Title: ADP-ribosylation factor 1 (ARF1), Arabidopsis thaliana

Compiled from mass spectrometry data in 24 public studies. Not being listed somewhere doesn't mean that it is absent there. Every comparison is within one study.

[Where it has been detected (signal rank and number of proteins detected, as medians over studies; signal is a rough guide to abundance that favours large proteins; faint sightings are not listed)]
• seed	rank 52 of 1000 (1 study)
• cultured cells	rank 180 of 3500 (3 studies, 100 to 290)
• whole plant	rank 220 of 4300 (3 studies, 200 to 270)
• seedling	rank 220 of 3800 (8 studies, middle half 150 to 370)
• root	rank 460 of 7300 (2 studies, 310 to 600)
• shoot	rank 440 of 4700 (2 studies, 190 to 700)
• rosette	rank 450 of 4000 (2 studies, 210 to 690)
• dry seed	rank 570 of 2800 (1 study)

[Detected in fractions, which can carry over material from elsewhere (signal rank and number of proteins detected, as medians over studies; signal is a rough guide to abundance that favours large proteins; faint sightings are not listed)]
• pollen, mitochondria	rank 150 of 880 (1 study)
• chloroplasts	rank 310 of 3700 (1 study)
• leaf, cell wall	rank 330 of 2300 (1 study)
• leaf, membranes	rank 520 of 2600 (1 study)